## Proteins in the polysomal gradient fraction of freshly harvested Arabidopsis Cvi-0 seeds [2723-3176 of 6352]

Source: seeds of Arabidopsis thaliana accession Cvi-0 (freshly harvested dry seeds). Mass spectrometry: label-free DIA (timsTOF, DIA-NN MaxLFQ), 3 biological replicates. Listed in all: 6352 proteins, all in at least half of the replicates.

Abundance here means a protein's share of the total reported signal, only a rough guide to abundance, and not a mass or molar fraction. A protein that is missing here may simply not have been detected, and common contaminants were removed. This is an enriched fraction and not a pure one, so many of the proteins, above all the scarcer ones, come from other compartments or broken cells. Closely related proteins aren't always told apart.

rank,gene,protein,share (ppm)
2723,MES8,Methylesterase 8,33
2724,HSP90-6,"Heat shock protein 90-6, mitochondrial",33
2725,BTF3,Basic transcription factor 3,33
2726,ABC1K3,"Protein ACTIVITY OF BC1 COMPLEX KINASE 3, chloroplastic",33
2727,CYT1,Mannose-1-phosphate guanylyltransferase 1,33
2728,AARE,Acylamino-acid-releasing enzyme,33
2729,SIA1,Sialyltransferase-like protein 1,33
2730,LSG1-1,GTPase LSG1-1,33
2731,B3GALT12,"Probable beta-1,3-galactosyltransferase 12",33
2732,CALS10,Callose synthase 10,33
2733,PP2AB1,Serine/threonine protein phosphatase 2A 55 kDa regulatory subunit B alpha isoform,33
2734,F20M13.200,Choline transporter-like protein,33
2735,GLIP6,GDSL esterase/lipase 6,33
2736,SNX2A,Sorting nexin 2A,33
2737,PUB1,Probable ubiquitin conjugation factor E4,33
2738,DAPF,"Diaminopimelate epimerase, chloroplastic",33
2739,RAE1,Protein RAE1,33
2740,At2g32450,Uncharacterized TPR repeat-containing protein At2g32450,33
2741,At3g17780,Endoplasmic reticulum transmembrane protein,33
2742,STT3B,Dolichyl-diphosphooligosaccharide--protein glycosyltransferase subunit STT3B,33
2743,GOS12,Golgi SNAP receptor complex member 1-2,33
2744,CDS4,"Phosphatidate cytidylyltransferase 4, chloroplastic",33
2745,At1g61670,Lung seven transmembrane receptor family protein,33
2746,SMC5,Structural maintenance of chromosomes protein 5,33
2747,CYP19-3,Peptidyl-prolyl cis-trans isomerase CYP19-3,33
2748,MON1,Vacuolar fusion protein MON1 homolog,33
2749,At1g16210,Coiled-coil protein,33
2750,TRXM2,"Thioredoxin M2, chloroplastic",33
2751,DDI1,Protein DNA-DAMAGE INDUCIBLE 1,33
2752,At1g32060,"Phosphoribulokinase, chloroplastic",33
2753,NCER1,Neutral ceramidase 1,33
2754,At3g21540,Transducin family protein / WD-40 repeat family protein,33
2755,FQR1,NAD(P)H dehydrogenase (quinone) FQR1,33
2756,CYP74A,"Allene oxide synthase, chloroplastic",33
2757,At1g23170,Uncharacterized protein,33
2758,TRAPPC12,Tetratricopeptide repeat (TPR)-like superfamily protein,33
2759,PES1,"Phytyl ester synthase 1, chloroplastic",33
2760,SMC3,Structural maintenance of chromosomes protein 3,33
2761,CIA1,Protein CIA1,33
2762,At4g09150,T-complex protein 11,33
2763,JAL4,Jacalin-related lectin 4,33
2764,MPC1,Mitochondrial pyruvate carrier 1,33
2765,DRT101,Phosphoacetylglucosamine mutase,32
2766,MUD21.5,Ran-binding protein in the microtubule-organising centre protein,32
2767,NAP1;2,Nucleosome assembly protein 1;2,32
2768,EIF3B-2,Eukaryotic translation initiation factor 3 subunit B,32
2769,At2g44310,Calcium-binding EF-hand family protein,32
2770,PRT6,E3 ubiquitin-protein ligase PRT6,32
2771,RPL10AC,Large ribosomal subunit protein uL1x,32
2772,ABC1,"Protein ABC transporter 1, mitochondrial",32
2773,ERF1-3/ERF1-2,Eukaryotic peptide chain release factor subunit 1-3,32
2774,ERDJ2B,DnaJ protein ERDJ2B,32
2775,At5g21060,Homoserine dehydrogenase,32
2776,DHAR2,Glutathione S-transferase DHAR2,32
2777,MCA1,Protein MID1-COMPLEMENTING ACTIVITY 1,32
2778,SVB,At1g56580/F25P12_18,32
2779,HRD3A,ERAD-associated E3 ubiquitin-protein ligase component HRD3A,32
2780,AHG1,Probable protein phosphatase 2C 75,32
2781,PAL4,Phenylalanine ammonia-lyase 4,32
2782,SHM3,"Serine hydroxymethyltransferase 3, chloroplastic",32
2783,At1g77060,"Carboxyvinyl-carboxyphosphonate phosphorylmutase, chloroplastic",32
2784,At3g22980,Elongation factor-like 1,32
2785,MCD7.8,Pyruvate kinase,32
2786,RABA4A,Ras-related protein RABA4a,32
2787,BGLU25,Probable inactive beta-glucosidase 25,32
2788,At3g18430,Calcineurin b subunit (Protein phosphatase 2b regulatory subunit)-like protein,32
2789,At2g45990,AT2G45990 protein,32
2790,At1g60420,Probable nucleoredoxin 1,32
2791,ALPHA/BETA-HYD,Alpha/beta-Hydrolases superfamily protein,32
2792,APS2,ATP sulfurylase 2,32
2793,SELO,Selenoprotein O,32
2794,PRP31,U4/U6 small nuclear ribonucleoprotein Prp31 homolog,32
2795,SDT,Spermidine sinapoyl-CoA acyltransferase,32
2796,PPCS1,Phosphopantothenate--cysteine ligase 1,32
2797,At5g06830,CDK5RAP3 protein homolog,32
2798,SYP22,Syntaxin-22,32
2799,GWD3,"Phosphoglucan, water dikinase, chloroplastic",32
2800,At2g47850,Zinc finger CCCH domain-containing protein 32,32
2801,At2g46060,Transmembrane protein-like protein,32
2802,KLCR3,Protein KINESIN LIGHT CHAIN-RELATED 3,32
2803,At5g14430,Probable methyltransferase PMT9,31
2804,At3g25545,AT3g25550/MWL2_17,31
2805,HPR,"Glycerate dehydrogenase HPR, peroxisomal",31
2806,NANA,"Aspartic proteinase NANA, chloroplast",31
2807,NMT1,Glycylpeptide N-tetradecanoyltransferase 1,31
2808,ABCC4,ABC transporter C family member 4,31
2809,FLAP1,"FLUCTUATING-LIGHT-ACCLIMATION protein 1, chloroplastic",31
2810,At3g03610,ELMO/CED-12 family protein,31
2811,TMN4,Transmembrane 9 superfamily member 4,31
2812,SIR,"Assimilatory sulfite reductase (ferredoxin), chloroplastic",31
2813,RPS26C,Small ribosomal subunit protein eS26x,31
2814,At5g37475,Eukaryotic translation initiation factor 3 subunit J,31
2815,MBL20.10,LETM1-like protein,31
2816,TPR1/TPL,Topless-related protein 1,31
2817,ERD2A,ER lumen protein-retaining receptor A,31
2818,ATTIM21L-1,Import inner membrane translocase subunit,31
2819,At5g64970,Probable mitochondrial adenine nucleotide transporter BTL3,31
2820,At1g29470,Probable methyltransferase PMT24,31
2821,At4g28706,PfkB-like carbohydrate kinase family protein,31
2822,LTP4,Non-specific lipid-transfer protein 4,31
2823,APC3,Calcium-dependent mitochondrial ATP-magnesium/phosphate carrier protein 3,31
2824,At3g12180,Protein cornichon homolog 1,31
2825,ATRPAC42,DNA-directed RNA polymerase family protein,31
2826,ACX4,"Acyl-coenzyme A oxidase 4, peroxisomal",31
2827,At3g57940,RNA cytidine acetyltransferase 2,31
2828,ALDH3F1,Aldehyde dehydrogenase family 3 member F1,31
2829,At1g18610,F25I16.5 protein,31
2830,GSTT1,Glutathione S-transferase T1,31
2831,FTSHI1,"Probable inactive ATP-dependent zinc metalloprotease FTSHI 1, chloroplastic",31
2832,AP22.38,G-protein coupled receptor,31
2833,At2g04940,Phospholipid scramblase,31
2834,At4g02470,AAA-type ATPase family protein,31
2835,ECH2,"Enoyl-CoA hydratase 2, peroxisomal",31
2836,TPK1,Thiamine pyrophosphokinase 1,31
2837,VAMP713,Vesicle-associated membrane protein 713,31
2838,F28O9.70,At3g57220,31
2839,DTX12,Protein DETOXIFICATION 12,31
2840,SPPL4,Signal peptide peptidase-like 4,31
2841,RPL28,Large ribosomal subunit protein bL28c,31
2842,VPS15,Serine/threonine-protein kinase VPS15,31
2843,PUX1,Plant UBX domain-containing protein 1,31
2844,MRH10.6,Gb|AAD20086.1,31
2845,ARL8C,ADP-ribosylation factor-like protein 8c,31
2846,T12H20.10,Phosphoenolpyruvate carboxylase family protein,31
2847,T32B20.g,Tetratricopeptide repeat (TPR)-like superfamily protein,30
2848,CYP97C1,"Carotene epsilon-monooxygenase, chloroplastic",30
2849,At4g13270,At4g13270,30
2850,NIG,At4g13350,30
2851,At3g04480,Diphthine--ammonia ligase,30
2852,DJA5,AT4g39960/T5J17_130,30
2853,DAAT,"D-amino-acid transaminase, chloroplastic",30
2854,RLP4,Receptor-like protein 4,30
2855,TPC1,Two pore calcium channel protein 1,30
2856,ALA8,Probable phospholipid-transporting ATPase 8,30
2857,GSTF8,"Glutathione S-transferase F8, chloroplastic",30
2858,rps15,Small ribosomal subunit protein uS15c,30
2859,NCBP,Eukaryotic translation initiation factor NCBP,30
2860,RAPTOR1,Regulatory-associated protein of TOR 1,30
2861,At4g33140,AT4g33140/F4I10_70,30
2862,At1g22410,Phospho-2-dehydro-3-deoxyheptonate aldolase,30
2863,PMES,Protein phosphatase methylesterase 1,30
2864,APSE,Alpha-galactosidase,30
2865,At1g66130,NAD(P)-binding Rossmann-fold superfamily protein,30
2866,GSTZ1,Glutathione S-transferase Z1,30
2867,NUP93A,Nuclear pore complex protein NUP93A,30
2868,At3g57050,"Cystathionine beta-lyase, chloroplastic",30
2869,CBSDUF2,DUF21 domain-containing protein At4g14230,30
2870,At3g01130,ATP synthase E chain,30
2871,RNR2A,Ribonucleoside-diphosphate reductase small chain A,30
2872,HSP17.4B,17.4 kDa class III heat shock protein,30
2873,CSE,Caffeoylshikimate esterase,30
2874,MRO11.4,At5g23920,30
2875,F19C24.19,At1g51580,30
2876,CEP1,KDEL-tailed cysteine endopeptidase CEP1,30
2877,MRO11.11,At5g23850,30
2878,FSD1,"Superoxide dismutase [Fe] 1, chloroplastic",30
2879,FGT1,Protein FORGETTER 1,30
2880,At2g20940,At2g20940,30
2881,HRD3B/HRD3A,ERAD-associated E3 ubiquitin-protein ligase component HRD3B,30
2882,SBT2.1,Subtilisin-like protease SBT2.1,30
2883,PSRP2,Small ribosomal subunit protein cS22,30
2884,RRP5,rRNA biogenesis protein RRP5,30
2885,RHIP1,RGS1-HXK1-interacting protein 1,30
2886,MRS2-11,"Magnesium transporter MRS2-11, chloroplastic",30
2887,GHR1,LRR receptor-like serine/threonine-protein kinase GHR1,30
2888,INVA,"Alkaline/neutral invertase A, mitochondrial",30
2889,YKT62/YKT61,VAMP-like protein YKT62,30
2890,TOM3,Tobamovirus multiplication protein 3,30
2891,STA1,Protein STABILIZED1,30
2892,SYP52,Syntaxin-52,30
2893,TS1,"Threonine synthase 1, chloroplastic",30
2894,UGT78D4,UDP-glycosyltransferase 78D4,30
2895,At2g46140,Desiccation-related protein At2g46140,30
2896,DPL1,Sphingosine-1-phosphate lyase,30
2897,UBP1C/UBP1B/UBP1A,Oligouridylate-binding protein 1C,30
2898,PGM1,"2,3-bisphosphoglycerate-independent phosphoglycerate mutase 1",30
2899,SAMC1,"S-adenosylmethionine carrier 1, chloroplastic/mitochondrial",29
2900,SEH1,Protein SEH1,29
2901,DHNAT2,"1,4-dihydroxy-2-naphthoyl-CoA thioesterase 2",29
2902,At5g10070,18S rRNA aminocarboxypropyltransferase,29
2903,EXO70F1,Exocyst subunit Exo70 family protein,29
2904,ABA2,Xanthoxin dehydrogenase,29
2905,UGT86A2,UDP-glycosyltransferase 86A2,29
2906,PNG1,Peptide-N(4)-(N-acetyl-beta-glucosaminyl)asparagine amidase,29
2907,F6I1.13,Small ribosomal subunit protein mS29,29
2908,At4g00750,Probable methyltransferase PMT15,29
2909,RFC4,Replication factor C subunit 4,29
2910,SWI3B,SWI/SNF complex subunit SWI3B,29
2911,FZL,"Probable transmembrane GTPase FZO-like, chloroplastic",29
2912,PME6,Probable pectinesterase/pectinesterase inhibitor 6,29
2913,At3g22280,Endoplasmic reticulum vesicle transporter protein,29
2914,At2g44730,Alcohol dehydrogenase transcription factor Myb/SANT-like family protein,29
2915,NUP85,Nuclear pore complex protein NUP85,29
2916,At1g62730,At1g62730,29
2917,At1g44835,YbaK/aminoacyl-tRNA synthetase-associated domain-containing protein,29
2918,ALA2,Phospholipid-transporting ATPase 2,29
2919,VPS34,Phosphatidylinositol 3-kinase VPS34,29
2920,PNC2,Peroxisomal adenine nucleotide carrier 2,29
2921,BCB,Blue copper protein,29
2922,F21F14.40,AT3g61870/F21F14_40,29
2923,ATG6,Beclin-1-like protein,29
2924,TIC56,"Protein TIC 56, chloroplastic",29
2925,HERK1,Receptor-like protein kinase HERK 1,29
2926,At1g60070,AP-1 complex subunit gamma-2,29
2927,SIRB,"Sirohydrochlorin ferrochelatase, chloroplastic",29
2928,At1g69340,Appr-1-p processing enzyme family protein,29
2929,CAMTA5,Calmodulin-binding transcription activator 5,29
2930,THF1,"Protein THYLAKOID FORMATION 1, chloroplastic",29
2931,NFXL1,NF-X1-type zinc finger protein NFXL1,29
2932,At3g08780,AT3g08780/F17O14_25,29
2933,At2g25770,At2g25770,29
2934,REIL2,Cytoplasmic 60S subunit biogenesis factor REI1 homolog 2,29
2935,rps8,Small ribosomal subunit protein uS8c,29
2936,DCD,"Bifunctional D-cysteine desulfhydrase/1-aminocyclopropane-1-carboxylate deaminase, mitochondrial",29
2937,COIL,Coilin,29
2938,UGT85A3,UDP-glycosyltransferase 85A3,29
2939,HON5,At1g48620,29
2940,At5g53140,Probable protein phosphatase 2C 76,29
2941,RBGD2,Putative RNA-binding protein,29
2942,At1g76140,Prolyl endopeptidase,29
2943,HOP3,Hsp70-Hsp90 organizing protein 3,29
2944,At1g22200,Endoplasmic reticulum vesicle transporter protein,29
2945,GYRBC,"DNA gyrase subunit B, chloroplastic",29
2946,PK,Pyridoxal kinase,29
2947,GAUT1,Polygalacturonate 4-alpha-galacturonosyltransferase,29
2948,PURA1,Transcription factor Pur-alpha 1,29
2949,FHY,Bifunctional riboflavin kinase/FMN phosphatase,29
2950,NUP50B,Nuclear pore complex protein NUP50B,29
2951,ENODL17,Early nodulin-like protein 17,29
2952,At2g33840,"Tyrosine--tRNA ligase 1, cytoplasmic",29
2953,At1g71810,"Uncharacterized aarF domain-containing protein kinase At1g71810, chloroplastic",29
2954,GSTU4,Glutathione S-transferase U4,29
2955,AAE18,"Probable acyl-activating enzyme 18, peroxisomal",29
2956,RWA3,Protein REDUCED WALL ACETYLATION 3,29
2957,IDH5,"Isocitrate dehydrogenase [NAD] catalytic subunit 5, mitochondrial",29
2958,At1g78800,"Alpha-1,3/1,6-mannosyltransferase ALG2",29
2959,FTSH3,"ATP-dependent zinc metalloprotease FTSH 3, mitochondrial",28
2960,ABC1K1,"Protein ACTIVITY OF BC1 COMPLEX KINASE 1, chloroplastic",28
2961,At1g70570,Anthranilate phosphoribosyltransferase,28
2962,HRU1,AT3G03270 protein,28
2963,NAA25,N-terminal acetyltransferase B complex auxiliary subunit NAA25,28
2964,GLP4,Germin-like protein subfamily 2 member 1,28
2965,QQT2,GPN-loop GTPase QQT2,28
2966,SKS2,Monocopper oxidase-like protein SKS2,28
2967,IVD,"Isovaleryl-CoA dehydrogenase, mitochondrial",28
2968,MJG14.18,Protein prenylyltransferase superfamily protein,28
2969,PEX1,Peroxisomal ATPase PEX1,28
2970,At1g19690,At1g19690,28
2971,VPS2.1,Vacuolar protein sorting-associated protein 2 homolog 1,28
2972,ycf2-A,Protein Ycf2,28
2973,FKBP15-1,Peptidyl-prolyl cis-trans isomerase FKBP15-1,28
2974,SCPL7,Serine carboxypeptidase-like 7,28
2975,P5CSA,Delta-1-pyrroline-5-carboxylate synthase A,28
2976,MED18,Mediator of RNA polymerase II transcription subunit 18,28
2977,CRL,"Chromophore lyase CRL, chloroplastic",28
2978,CYP72A13,Cytochrome P450 72A13,28
2979,RPL7A,Large ribosomal subunit protein uL30z,28
2980,MRF4,MA3 DOMAIN-CONTAINING TRANSLATION REGULATORY FACTOR 4,28
2981,TIM9,Mitochondrial import inner membrane translocase subunit TIM9,28
2982,BIP3,Heat shock 70 kDa protein BIP3,28
2983,XI-2,Myosin-6,28
2984,At2g34160,Uncharacterized protein At2g34160,28
2985,GB210,Nuclear pore complex protein GP210,28
2986,psaC,Photosystem I iron-sulfur center,28
2987,UBC35/UBC36,Ubiquitin-conjugating enzyme E2 35,28
2988,CBR2,NADH-cytochrome b5 reductase-like protein,28
2989,SAT2,Serine acetyltransferase 2,28
2990,TPR2,Topless-related protein 2,28
2991,MDC12.19,Protein GET4,28
2992,IMPA9,Importin subunit alpha-9,28
2993,FTSHI2,"Probable inactive ATP-dependent zinc metalloprotease FTSHI 2, chloroplastic",28
2994,F9F8.12,Outer membrane OMP85 family protein,28
2995,TOZ,Protein TORMOZ EMBRYO DEFECTIVE,28
2996,JMJ21,Lysine-specific demethylase JMJ21,28
2997,DL4070W,Uncharacterized protein,28
2998,At5g03900,"Uncharacterized protein At5g03900, chloroplastic",28
2999,TOM9-2,Mitochondrial import receptor subunit TOM9-2,28
3000,CWINV1,"Beta-fructofuranosidase, insoluble isoenzyme CWINV1",28
3001,ELP4,Elongator complex protein 4,28
3002,CYTB5-B,Cytochrome b5 isoform B,28
3003,At4g28355,Large ribosomal subunit protein uL22c,28
3004,SGT1B,Protein SGT1 homolog B,28
3005,At3g17770,At3g17770,28
3006,At5g07910,Leucine-rich repeat (LRR) family protein,28
3007,BT1,"Adenine nucleotide transporter BT1, chloroplastic/mitochondrial",28
3008,ACA2,"Calcium-transporting ATPase 2, plasma membrane-type",28
3009,At5g10050,At5g10050,28
3010,rps2,Small ribosomal subunit protein uS2c,28
3011,RPL18,Large ribosomal subunit protein uL18c,28
3012,At2g25970,F17H15.1/F17H15.1,28
3013,ALF4,Aberrant root formation protein 4,28
3014,GLDP1,"Glycine dehydrogenase (decarboxylating) 1, mitochondrial",28
3015,GRXC4,Glutaredoxin-C4,28
3016,CFIS2,Pre-mRNA cleavage factor Im 25 kDa subunit 2,28
3017,At2g35040,AICARFT/IMPCHase bienzyme family protein,28
3018,HIRA,Protein HIRA,28
3019,At5g53850,Probable bifunctional methylthioribulose-1-phosphate dehydratase/enolase-phosphatase E1,28
3020,AE7,Protein AE7,28
3021,ABCG8,ABC transporter G family member 8,28
3022,CLASP,CLIP-associated protein,28
3023,At5g09390,AT5g09390/T5E8_190,28
3024,LST8-1,Target of rapamycin complex subunit LST8-1,28
3025,ADT3,"Arogenate dehydratase 3, chloroplastic",28
3026,BAG5,"BAG family molecular chaperone regulator 5, mitochondrial",28
3027,PCS1,Glutathione gamma-glutamylcysteinyltransferase 1,27
3028,ACS,"Acetyl-coenzyme A synthetase, chloroplastic/glyoxysomal",27
3029,At4g01897,At4g01897,27
3030,At3g32930,"6,7-dimethyl-8-ribityllumazine synthase",27
3031,CLH2,Chlorophyllase-2,27
3032,NRPA2,DNA-directed RNA polymerase I subunit 2,27
3033,FRS3,Protein FAR1-RELATED SEQUENCE 3,27
3034,FKBP15-2,Peptidyl-prolyl cis-trans isomerase FKBP15-2,27
3035,UXT3,UDP-xylose transporter 3,27
3036,CYP19-4/CYP20-1,Peptidyl-prolyl cis-trans isomerase CYP19-4,27
3037,CCR4-1,Carbon catabolite repressor protein 4 homolog 1,27
3038,MSL9,Mechanosensitive ion channel protein 9,27
3039,TOL2,TOM1-like protein 2,27
3040,At1g75040,Pathogenesis-related protein 5,27
3041,RPL18AD,Large ribosomal subunit protein eL20w,27
3042,At1g21160,Eukaryotic translation initiation factor 5B,27
3043,EIF4B3,Eukaryotic translation initiation factor 4B3,27
3044,ACBP4,Acyl-CoA-binding domain-containing protein 4,27
3045,FAO4A,Long-chain-alcohol oxidase FAO4A,27
3046,NAGK,"Acetylglutamate kinase, chloroplastic",27
3047,PER3,Peroxidase 3,27
3048,VPS26C,Vacuolar protein sorting-associated protein 26C,27
3049,UPF1,Regulator of nonsense transcripts 1 homolog,27
3050,CLPT2,"ATP-dependent Clp protease ATP-binding subunit CLPT2, chloroplastic",27
3051,GET3D,"ATPase GET3D, chloroplastic",27
3052,At1g72165/T9N14_2,"MICOS complex subunit, putative (DUF543)",27
3053,UPL4,E3 ubiquitin-protein ligase UPL4,27
3054,SRK2G,Serine/threonine-protein kinase SRK2G,27
3055,TASH3,SH3 domain-containing protein,27
3056,ALDH3I1,"Aldehyde dehydrogenase family 3 member I1, chloroplastic",27
3057,HNL,Alpha-hydroxynitrile lyase,27
3058,CYP72A14,Cytochrome P450 72A14,27
3059,ZEP,"Zeaxanthin epoxidase, chloroplastic",27
3060,NUP107,Nuclear pore complex protein NUP107,27
3061,At1g62305,At1g62305,27
3062,At3g23300,Probable methyltransferase PMT1,27
3063,SCP2,Sterol carrier protein 2,27
3064,At5g16210,AT5g16210/T21H19_130,27
3065,UBC36,Ubiquitin-conjugating enzyme E2 36,27
3066,VLN4,Villin-4,27
3067,At4g32750,At4g32750,27
3068,At4g09520,Cofactor-independent phosphoglycerate mutase,27
3069,CHL,Chloroplastic lipocalin,27
3070,At1g15230,At1g15230/F9L1_18,27
3071,At1g74010,strictosidine synthase,27
3072,MJI6.21,Cofactor-independent phosphoglycerate mutase,27
3073,RABG3E,Ras-related protein RABG3e,27
3074,ACP2/ACP3,"Acyl carrier protein 2, chloroplastic",27
3075,P4H5,Prolyl 4-hydroxylase 5,27
3076,PETs,"Polyprotein of EF-Ts, chloroplastic",27
3077,At2g39750,Probable methyltransferase PMT11,27
3078,P4H7,Probable prolyl 4-hydroxylase 7,27
3079,HSP70-14,Heat shock 70 kDa protein 14,27
3080,SCPL48,Serine carboxypeptidase-like 48,27
3081,At3g54440,beta-galactosidase,27
3082,SRP14,Signal recognition particle 14 kDa protein,27
3083,PIMT2,Protein-L-isoaspartate O-methyltransferase 2,27
3084,SYP61,Syntaxin-61,27
3085,At5g28220,ER membrane protein complex subunit 2,27
3086,RPL17,Large ribosomal subunit protein bL17c,26
3087,DAP,"LL-diaminopimelate aminotransferase, chloroplastic",26
3088,PSRP5,Large ribosomal subunit protein cL37,26
3089,LHCB1.3,"Chlorophyll a-b binding protein 1, chloroplastic",26
3090,AT4G38500.1,AT4g38500/F20M13_60,26
3091,SS3,"Starch synthase 3, chloroplastic/amyloplastic",26
3092,COX6B-2/COX6B-3,Cytochrome c oxidase subunit 6b-2,26
3093,APX1,"L-ascorbate peroxidase 1, cytosolic",26
3094,KU80,ATP-dependent DNA helicase 2 subunit KU80,26
3095,UBC30,Ubiquitin-conjugating enzyme E2 30,26
3096,SDH5,"Succinate dehydrogenase subunit 5, mitochondrial",26
3097,BGAL10,Beta-galactosidase 10,26
3098,NDT2,"Nicotinamide adenine dinucleotide transporter 2, mitochondrial",26
3099,GPX2,Probable glutathione peroxidase 2,26
3100,RH12,DEAD-box ATP-dependent RNA helicase 12,26
3101,At1g52360,Coatomer subunit beta'-2,26
3102,At1g64430,Pentatricopeptide repeat (PPR) superfamily protein,26
3103,MDN1,Midasin,26
3104,ARAD1,Probable arabinosyltransferase ARAD1,26
3105,At2g46560,Transducin family protein / WD-40 repeat family protein,26
3106,At4g23540,ARM repeat superfamily protein,26
3107,MKP11.12,Protein prenylyltransferase superfamily protein,26
3108,At1g21080,DNAJ heat shock N-terminal domain-containing protein,26
3109,AAE2,Isovalerate--CoA ligase AAE2,26
3110,COX5B-2,"Cytochrome c oxidase subunit 5b-2, mitochondrial",26
3111,PPL1,"PsbP-like protein 1, chloroplastic",26
3112,At1g48430,Dihydroxyacetone kinase,26
3113,CSP41A,"Chloroplast stem-loop binding protein of 41 kDa a, chloroplastic",26
3114,At1g61065,"1,3-beta-glucan synthase component (DUF1218)",26
3115,T23J7.130,Aldose 1-epimerase,26
3116,SAT5,Serine acetyltransferase 5,26
3117,At2g29900,Presenilin-like protein At2g29900,26
3118,MPL12.1,At5g46230,26
3119,At3g25680,SLH domain protein,26
3120,SPK1,Guanine nucleotide exchange factor SPIKE 1,26
3121,GRF9,14-3-3-like protein GF14 mu,26
3122,MFP1,MAR-binding filament-like protein 1,26
3123,At4g04760,Sugar transporter ERD6-like 15,26
3124,LACS6,"Long chain acyl-CoA synthetase 6, peroxisomal",26
3125,UKL3,Uridine kinase-like protein 3,26
3126,TRAPPC5,Trafficking protein particle complex subunit,26
3127,At4g05400,At4g05400,26
3128,PMDH2,"Malate dehydrogenase 2, peroxisomal",26
3129,PHYD,Phytochrome D,26
3130,At2g34810,Berberine bridge enzyme-like 16,26
3131,HLP,Large ribosomal subunit protein uL14mz,26
3132,DHS1,"Phospho-2-dehydro-3-deoxyheptonate aldolase 1, chloroplastic",26
3133,At1g66250,"Glucan endo-1,3-beta-glucosidase 2",26
3134,SKP1B,SKP1-like protein 1B,26
3135,CRYD,"Cryptochrome DASH, chloroplastic/mitochondrial",26
3136,ATO,Splicing factor SF3a60 homolog,26
3137,UGE5,UDP-glucose 4-epimerase 5,26
3138,DTX1,Protein DETOXIFICATION 1,26
3139,TRX2,Thioredoxin H2,26
3140,At2g40313,Autophagy-like protein,26
3141,CID10,Polyadenylate-binding protein-interacting protein 10,26
3142,EIF2A,Eukaryotic translation initiation factor 2 subunit alpha,26
3143,At3g54290,At3g54290,26
3144,DEGP5,"Protease Do-like 5, chloroplastic",26
3145,UGT87A2,UDP-glycosyltransferase 87A2,26
3146,AN,C-terminal binding protein AN,26
3147,At2g32600,At2g32600/T26B15.16,26
3148,TPS1,"Alpha,alpha-trehalose-phosphate synthase [UDP-forming] 1",25
3149,At4g33760,"Aspartate--tRNA ligase, chloroplastic/mitochondrial",25
3150,ARASP2/ARASP,"Probable membrane metalloprotease ARASP2, chloroplastic",25
3151,CYP705A4,"Cytochrome P450, family 705, subfamily A, polypeptide 4",25
3152,At2g31490,At2g31490,25
3153,EMB1923,At4g28210,25
3154,At1g50920,Nucleolar GTP-binding protein 1,25
3155,AXL1,NEDD8-activating enzyme E1 regulatory subunit AXL,25
3156,CUL3B/CUL3A,Cullin-3B,25
3157,At1g73920,Alpha/beta-Hydrolases superfamily protein,25
3158,VIP1/VIP2,Inositol hexakisphosphate and diphosphoinositol-pentakisphosphate kinase VIP1,25
3159,At1g78040,"Allergen, putative",25
3160,UBC13,Ubiquitin-conjugating enzyme E2 13,25
3161,At3g47300,SelT-like protein,25
3162,At4g24930,"Thylakoid lumenal 17.9 kDa protein, chloroplastic",25
3163,T1B9.16,GPI transamidase component PIG-S-like protein,25
3164,At1g45150,"Alpha-1,6-mannosyl-glycoprotein 2-beta-N-acetylglucosaminyltransferase",25
3165,IQD2,Protein IQ-DOMAIN 2,25
3166,CSN5A,COP9 signalosome complex subunit 5a,25
3167,CCC1,Cation-chloride cotransporter 1,25
3168,EMB2761,"Threonine--tRNA ligase, chloroplastic/mitochondrial 2",25
3169,OSCA2.3,Hyperosmolality-gated Ca2+ permeable channel 2.3,25
3170,P4H2,Prolyl 4-hydroxylase 2,25
3171,At2g32040,"Folate-biopterin transporter 1, chloroplastic",25
3172,At1g52370,Large ribosomal subunit protein uL22c,25
3173,FKBP13,"Peptidyl-prolyl cis-trans isomerase FKBP13, chloroplastic",25
3174,ABCB6/ABCB20,ABC transporter B family member 6,25
3175,At3g55020,Ypt/Rab-GAP domain of gyp1p superfamily protein,25
3176,At4g14145,At4g14145,25